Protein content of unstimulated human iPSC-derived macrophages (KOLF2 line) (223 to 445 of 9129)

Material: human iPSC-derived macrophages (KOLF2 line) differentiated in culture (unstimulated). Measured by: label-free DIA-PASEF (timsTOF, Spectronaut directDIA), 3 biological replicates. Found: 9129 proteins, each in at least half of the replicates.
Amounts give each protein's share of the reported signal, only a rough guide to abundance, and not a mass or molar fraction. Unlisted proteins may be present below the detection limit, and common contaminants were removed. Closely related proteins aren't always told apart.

Cytochrome b-c1 complex subunit 1, mitochondrial (UQCRC1): 0.08%; Filamin-A (FLNA): 0.079%; Small ribosomal subunit protein eS7 (RPS7): 0.078%; Heterogeneous nuclear ribonucleoproteins C1/C2 (HNRNPC): 0.078%; Peroxisomal multifunctional enzyme type 2 (HSD17B4): 0.078%; Serine/arginine-rich splicing factor 3 (SRSF3): 0.077%; Succinate dehydrogenase [ubiquinone] iron-sulfur subunit, mitochondrial (SDHB): 0.077%; Hexokinase-1 (HK1): 0.076%; Prohibitin-2 (PHB2): 0.076%; Eukaryotic translation initiation factor 5A-1 (EIF5A): 0.076%; Ras GTPase-activating-like protein IQGAP2 (IQGAP2): 0.075%; UDP-glucose:glycoprotein glucosyltransferase 1 (UGGT1): 0.075%; N-acetyl-D-glucosamine kinase (NAGK): 0.074%; Aspartate aminotransferase, mitochondrial (GOT2): 0.073%; Prohibitin 1 (PHB1): 0.073%; Elongation factor 2 (EEF2): 0.073%; Tryptophan--tRNA ligase, cytoplasmic (WARS1): 0.073%; Arylsulfatase A (ARSA): 0.073%; Non-POU domain-containing octamer-binding protein (NONO): 0.073%; GTP-binding nuclear protein Ran (RAN): 0.072%; Staphylococcal nuclease domain-containing protein 1 (SND1): 0.072%; Protein Niban 2 (NIBAN2): 0.072%; Acidic leucine-rich nuclear phosphoprotein 32 family member A (ANP32A): 0.072%; Succinate--CoA ligase [GDP-forming] subunit beta, mitochondrial (SUCLG2): 0.072%; Syntaxin-7 (STX7): 0.071%.
ATP-dependent RNA helicase DDX3X (DDX3X): 0.071%; Twinfilin-2 (TWF2): 0.071%; Serine/threonine-protein phosphatase 2A 65 kDa regulatory subunit A alpha isoform (PPP2R1A): 0.07%; Interleukin enhancer-binding factor 2 (ILF2): 0.07%; Ribonuclease inhibitor (RNH1): 0.07%; Costars family protein ABRACL (ABRACL): 0.07%; Small ribosomal subunit protein eS19 (RPS19): 0.07%; Ezrin (EZR): 0.069%; Nicotinamide phosphoribosyltransferase (NAMPT): 0.069%; Cytochrome c oxidase subunit 2 (MT-CO2): 0.069%; Neuroblast differentiation-associated protein AHNAK (AHNAK): 0.069%; Filamin-B (FLNB): 0.069%; N-acetylneuraminate-9-phosphate synthase (NANS): 0.068%; 26S proteasome regulatory subunit 6A (PSMC3): 0.068%; Basigin (BSG): 0.068%; Stabilin-1 (STAB1): 0.068%; F-actin-capping protein subunit alpha-2 (CAPZA2): 0.068%; Small ribosomal subunit protein uS8 (RPS15A): 0.068%; Peroxiredoxin-6 (PRDX6): 0.068%; NADH dehydrogenase [ubiquinone] 1 alpha subcomplex subunit 13 (NDUFA13): 0.068%; Serine/arginine-rich splicing factor 1 (SRSF1): 0.068%; Transferrin receptor protein 1 (TFRC): 0.067%; NAD(P) transhydrogenase, mitochondrial (NNT): 0.067%; Alpha-actinin-4 (ACTN4): 0.067%; Neutrophil cytosol factor 2 (NCF2): 0.067%.
Dynamin-2 (DNM2): 0.067%; Stomatin (STOM): 0.067%; Heterogeneous nuclear ribonucleoprotein H2 (HNRNPH2): 0.067%; NAD-dependent malic enzyme, mitochondrial (ME2): 0.066%; Beta-hexosaminidase subunit alpha (HEXA): 0.066%; Coronin-7 (CORO7): 0.066%; ATP synthase F(1) complex subunit delta, mitochondrial (ATP5F1D): 0.066%; Small ribosomal subunit protein eS12 (RPS12): 0.066%; 2-oxoglutarate dehydrogenase complex component E1 (OGDH): 0.066%; Ras-related protein Rab-5C (RAB5C): 0.065%; Aminopeptidase RNPEPL1 (RNPEPL1): 0.065%; CYFIP-related Rac1 interactor B (CYRIB): 0.065%; Cytochrome b-c1 complex subunit 2, mitochondrial (UQCRC2): 0.065%; Small ribosomal subunit protein uS2 (RPSA): 0.065%; Rho GDP-dissociation inhibitor 1 (ARHGDIA): 0.065%; AP-2 complex subunit alpha-2 (AP2A2): 0.065%; Major vault protein (MVP): 0.065%; Large ribosomal subunit protein uL22 (RPL17): 0.064%; Heterogeneous nuclear ribonucleoprotein A0 (HNRNPA0): 0.064%; Polyadenylate-binding protein 1 (PABPC1): 0.064%; Transforming growth factor-beta-induced protein ig-h3 (TGFBI): 0.064%; Dedicator of cytokinesis protein 2 (DOCK2): 0.063%; Sarcoplasmic/endoplasmic reticulum calcium ATPase 2 (ATP2A2): 0.063%; Xaa-Pro aminopeptidase 1 (XPNPEP1): 0.063%; Large ribosomal subunit protein eL15 (RPL15): 0.063%.
SH3 domain-binding glutamic acid-rich-like protein 3 (SH3BGRL3): 0.063%; Fermitin family homolog 3 (FERMT3): 0.063%; Small ribosomal subunit protein eS4, X isoform (RPS4X): 0.063%; ADP-ribosylation factor-like protein 8A (ARL8A): 0.063%; Guanine nucleotide-binding protein G(I)/G(S)/G(T) subunit beta-3 (GNB3): 0.063%; Beta-2-microglobulin (B2M): 0.063%; Catechol O-methyltransferase (COMT): 0.063%; Cytochrome c oxidase subunit 4 isoform 1, mitochondrial (COX4I1): 0.062%; Beta-galactosidase (GLB1): 0.062%; Actin-related protein 2/3 complex subunit 3 (ARPC3): 0.062%; Protein transport protein Sec24C (SEC24C): 0.062%; Single-stranded DNA-binding protein, mitochondrial (SSBP1): 0.062%; Multifunctional procollagen lysine hydroxylase and glycosyltransferase LH3 (PLOD3): 0.061%; Glucosamine-6-phosphate deaminase 1 (GNPDA1): 0.061%; Mitochondrial adenyl nucleotide antiporter SLC25A24 (SLC25A24): 0.061%; Glucose-6-phosphate isomerase (GPI): 0.061%; 26S proteasome non-ATPase regulatory subunit 1 (PSMD1): 0.061%; Mesencephalic astrocyte-derived neurotrophic factor (MANF): 0.061%; Glutamine--tRNA ligase (QARS1): 0.06%; Small ribosomal subunit protein uS9 (RPS16): 0.06%; Thioredoxin domain-containing protein 5 (TXNDC5): 0.06%; V-type proton ATPase subunit H (ATP6V1H): 0.06%; Y-box-binding protein 1 (YBX1): 0.06%; Hydroxymethylglutaryl-CoA lyase, mitochondrial (HMGCL): 0.06%; Lysosomal alpha-glucosidase (GAA): 0.06%.
Dynactin subunit 2 (DCTN2): 0.06%; Thioredoxin-related transmembrane protein 1 (TMX1): 0.06%; T-complex protein 1 subunit zeta (CCT6A): 0.06%; Vesicular integral-membrane protein VIP36 (LMAN2): 0.06%; Amino acid transporter heavy chain SLC3A2 (SLC3A2): 0.059%; 4-trimethylaminobutyraldehyde dehydrogenase (ALDH9A1): 0.059%; Myosin-10 (MYH10): 0.059%; Leucine-rich repeat-containing protein 59 (LRRC59): 0.059%; Small ribosomal subunit protein uS19 (RPS15): 0.059%; Synaptic vesicle membrane protein VAT-1 homolog (VAT1): 0.058%; Dihydrolipoyllysine-residue succinyltransferase component of 2-oxoglutarate dehydrogenase complex, mitochondrial (DLST): 0.058%; Stomatin-like protein 2, mitochondrial (STOML2): 0.058%; Alpha-actinin-1 (ACTN1): 0.058%; Toll-interacting protein (TOLLIP): 0.058%; RNA-binding protein FUS (FUS): 0.058%; Ribonuclease K6 (RNASE6): 0.058%; BTB/POZ domain-containing protein KCTD12 (KCTD12): 0.058%; Glycogenin-1 (GYG1): 0.058%; Rab GDP dissociation inhibitor beta (GDI2): 0.057%; SUMO-conjugating enzyme UBC9 (UBE2I): 0.057%; Ubiquitin-fold modifier 1 (UFM1): 0.057%; Coatomer subunit gamma-1 (COPG1): 0.057%; Cell cycle and apoptosis regulator protein 2 (CCAR2): 0.057%; Nucleolar protein 58 (NOP58): 0.057%; Ferritin heavy chain (FTH1): 0.056%.
Peroxiredoxin-2 (PRDX2): 0.056%; Collagen alpha-1(I) chain (COL1A1): 0.056%; Fumarate hydratase, mitochondrial (FH): 0.056%; X-ray repair cross-complementing protein 6 (XRCC6): 0.056%; Allograft inflammatory factor 1 (AIF1): 0.056%; Pyridoxal kinase (PDXK): 0.056%; ADP/ATP translocase 1 (SLC25A4): 0.055%; Dolichyl-diphosphooligosaccharide--protein glycosyltransferase subunit 2 (RPN2): 0.055%; Cytochrome c oxidase subunit 6B1 (COX6B1): 0.055%; Phosphoglycerate mutase 1 (PGAM1): 0.055%; Matrin-3 (MATR3): 0.055%; AP-2 complex subunit beta (AP2B1): 0.055%; Mitochondrial import receptor subunit TOM70 (TOMM70): 0.055%; Heat shock protein beta-1 (HSPB1): 0.055%; Procollagen galactosyltransferase 1 (COLGALT1): 0.055%; T-complex protein 1 subunit theta (CCT8): 0.054%; Synaptophysin-like protein 1 (SYPL1): 0.054%; Sec1 family domain-containing protein 1 (SCFD1): 0.054%; Proteasome subunit alpha type-2 (PSMA2): 0.054%; Leucine-rich PPR motif-containing protein, mitochondrial (LRPPRC): 0.054%; Mitochondrial import receptor subunit TOM22 homolog (TOMM22): 0.054%; 14-3-3 protein eta (YWHAH): 0.054%; Prelamin-A/C (LMNA): 0.054%; Actin-related protein 2 (ACTR2): 0.054%; Sorting nexin-3 (SNX3): 0.054%.
Prolyl 4-hydroxylase subunit alpha-1 (P4HA1): 0.054%; ATP-citrate synthase (ACLY): 0.053%; Arginine--tRNA ligase, cytoplasmic (RARS1): 0.053%; Putative phospholipase B-like 2 (PLBD2): 0.053%; Protein S100-A9 (S100A9): 0.053%; Cytoskeleton-associated protein 4 (CKAP4): 0.053%; Large ribosomal subunit protein uL1 (RPL10A): 0.053%; Adenosine deaminase 2 (ADA2): 0.053%; Aspartyl/asparaginyl beta-hydroxylase (ASPH): 0.053%; Ras-related C3 botulinum toxin substrate 1 (RAC1): 0.053%; Serine/threonine-protein phosphatase PP1-alpha catalytic subunit (PPP1CA): 0.053%; Histone H2AX (H2AX): 0.053%; Transaldolase (TALDO1): 0.052%; RuvB-like 1 (RUVBL1): 0.052%; Adenylate kinase 2, mitochondrial (AK2): 0.052%; Histone H1.4 (H1-4): 0.052%; Coatomer subunit zeta-1 (COPZ1): 0.052%; Chromobox protein homolog 3 (CBX3): 0.052%; Apoptosis-inducing factor 1, mitochondrial (AIFM1): 0.052%; Lupus La protein (SSB): 0.052%; Actin-related protein 2/3 complex subunit 2 (ARPC2): 0.052%; Sorting nexin-5 (SNX5): 0.052%; Ras-related protein Rap-1A (RAP1A): 0.051%; Microtubule-associated protein 4 (MAP4): 0.051%; Protein S100-B (S100B): 0.051%.
3-hydroxyacyl-CoA dehydrogenase type-2 (HSD17B10): 0.051%; Ubiquitin-like modifier-activating enzyme ATG7 (ATG7): 0.051%; Citrate synthase, mitochondrial (CS): 0.051%; NADPH oxidase 2 (CYBB): 0.051%; Eukaryotic initiation factor 4A-I (EIF4A1): 0.05%; Dolichyl-diphosphooligosaccharide--protein glycosyltransferase subunit 1 (RPN1): 0.05%; Cytochrome c oxidase subunit 5B, mitochondrial (COX5B): 0.05%; Lipoyl synthase, mitochondrial (LIAS): 0.05%; Ragulator complex protein LAMTOR5 (LAMTOR5): 0.05%; Ras-related protein Rab-5A (RAB5A): 0.05%; Pre-mRNA-processing factor 19 (PRPF19): 0.05%; Hsc70-interacting protein (ST13): 0.05%; HLA class II histocompatibility antigen gamma chain (CD74): 0.05%; NADH dehydrogenase [ubiquinone] 1 beta subcomplex subunit 11, mitochondrial (NDUFB11): 0.05%; Lysophosphatidylserine lipase ABHD12 (ABHD12): 0.05%; Dihydrolipoyl dehydrogenase, mitochondrial (DLD): 0.05%; Proteasome subunit alpha type-7 (PSMA7): 0.049%; Calumenin (CALU): 0.049%; Adenosine 5'-monophosphoramidase HINT2 (HINT2): 0.049%; Folliculin-interacting protein 1 (FNIP1): 0.049%; Transcription intermediary factor 1-beta (TRIM28): 0.049%; Vacuolar protein sorting-associated protein 35 (VPS35): 0.049%; Cytoplasmic dynein 1 heavy chain 1 (DYNC1H1): 0.049%; 26S proteasome non-ATPase regulatory subunit 4 (PSMD4): 0.049%; NAD(P)H-hydrate epimerase (NAXE): 0.049%.
Membrane-associated progesterone receptor component 2 (PGRMC2): 0.049%; Calmodulin-1 (CALM1/CALM2/CALM3): 0.048%; Beta-mannosidase (MANBA): 0.048%; POTE ankyrin domain family member I (POTEI): 0.048%; Ferrochelatase, mitochondrial (FECH): 0.048%; Mitochondrial carrier homolog 2 (MTCH2): 0.048%; Ras-related protein Rab-2A (RAB2A): 0.047%; Guanine nucleotide-binding protein G(I)/G(S)/G(T) subunit beta-1 (GNB1): 0.047%; Ras-related protein Rap-2b (RAP2B): 0.047%; MICOS complex subunit MIC60 (IMMT): 0.047%; Bifunctional purine biosynthesis protein ATIC (ATIC): 0.047%; Acyl-protein thioesterase 1 (LYPLA1): 0.047%; Histone H1.0 (H1-0): 0.047%; Gamma-interferon-inducible lysosomal thiol reductase (IFI30): 0.047%; Coatomer subunit beta (COPB1): 0.047%; Histone H3.3 (H3-3A): 0.047%; Gamma-interferon-inducible protein 16 (IFI16): 0.047%; Small nuclear ribonucleoprotein Sm D1 (SNRPD1): 0.047%; KH domain-containing RNA-binding protein QKI (QKI): 0.046%; High mobility group protein B1 (HMGB1): 0.046%; T-complex protein 1 subunit epsilon (CCT5): 0.046%; Omega-amidase NIT2 (NIT2): 0.046%; Glucosidase 2 subunit beta (PRKCSH): 0.046%.